Mus musculus Kctd20 (BTB/POZ domain-containing protein KCTD20)

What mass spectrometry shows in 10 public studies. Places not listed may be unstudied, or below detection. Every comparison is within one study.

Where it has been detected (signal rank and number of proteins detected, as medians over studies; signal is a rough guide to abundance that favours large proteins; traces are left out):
bone marrow inflammatory monocytes [rank 2000 of 6700 (1 study)]
spinal cord macrophages [rank 4200 of 8400 (1 study)]
anterior presomitic mesoderm [rank 4800 of 7500 (1 study)]
somites [rank 5000 of 7500 (1 study)]
spinal cord stem cell cultures [rank 5300 of 7700 (1 study)]

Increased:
splenic CD23+ B cells from mice, purified and stimulated in vitro | TLR9 ligand added vs none, in wild-type B cells stimulated with anti-IgM and anti-CD40 | 1.5-fold (n=4)
splenic CD23+ B cells from mice, purified and stimulated in vitro | TLR9 ligand added vs none, in Rock1 knockout B cells stimulated with anti-IgM and anti-CD40 | 1.3-fold (n=4)
mouse E14Tg2a embryonic stem cells | epiblast-like stem cells (72 h) vs 2iL ground state | quantified only in EpiLSC (n=3)
mouse E14Tg2a embryonic stem cells | 2iL to serum/LIF for 1 day vs 2iL | quantified only in SL day 1 (n=3)
mouse E14Tg2a embryonic stem cells | 2iL to serum/LIF for 3 days vs 2iL | quantified only in SL day 3 (n=3)
sorted male germ cells from mouse testis | zygotene vs leptotene spermatocytes | 1.5-fold (n=3)

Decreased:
mouse EPP2 pancreatic cancer cells with doxycycline-induced Cas9 | Ctu1 knockout vs control, both with 50 nM rapamycin | 1.5-fold (n=5)
mouse EPP2 pancreatic cancer cells with doxycycline-induced Cas9 | Elp3 knockout vs control, both with 50 nM rapamycin | 1.6-fold (n=5)

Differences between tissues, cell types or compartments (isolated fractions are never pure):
mouse neural stem cells | nucleus vs cytosol | 1.8-fold lower (n=4)

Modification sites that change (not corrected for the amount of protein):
S374 phosphorylation (Q8CDD8): mouse 3T3-L1 adipocytes differentiated in culture | dexamethasone vs untreated, both insulin-stimulated | 2.4-fold higher (n=4)
S374 phosphorylation (Q8CDD8): mouse 3T3-L1 adipocytes differentiated in culture | dexamethasone vs untreated, both unstimulated | 2-fold higher (n=4)